**Putative efflux system component YknX (yknX), Bacillus subtilis [O31710]**

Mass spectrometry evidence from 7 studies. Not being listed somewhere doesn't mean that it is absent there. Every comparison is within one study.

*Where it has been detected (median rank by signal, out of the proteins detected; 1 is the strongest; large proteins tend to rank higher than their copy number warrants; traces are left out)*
- pellicle biofilm — #870 of 2500 (1 study)
- cultured cells — #720 of 1700 (6 studies, 540 to 1000)

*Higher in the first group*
- 3% ethanol (60 min) vs untreated [Bacillus subtilis PY79 wild-type cells]: 3.1× (n=3)
- 3% ethanol (60 min) vs untreated, in stressosome deletion strain [Bacillus subtilis PY79 cells with clean deletion of rsbRA-rsbS and all other stressosome components]: 2.9× (n=3)
- 3% ethanol (60 min) vs untreated, in rsbRA/rsbS stop-codon strain [Bacillus subtilis PY79 cells with stop codons in rsbRA and rsbS and deletion of other stressosome components]: 2.5× (n=3)
- 20 h vs 8 h of biofilm growth [pellicle biofilm of Bacillus subtilis NCIB 3610]: 3.2× (n=3)
- 32 h vs 8 h of biofilm growth [pellicle biofilm of Bacillus subtilis NCIB 3610]: 3.8× (n=3)

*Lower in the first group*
- ymcA deletion vs wild type, late exponential phase [Bacillus subtilis 168 cells grown in LB]: 1.8× (n=4)
- ymcA deletion vs (p)ppGpp0 parent, late exponential phase [Bacillus subtilis 168 cells grown in LB]: 1.5× (n=4)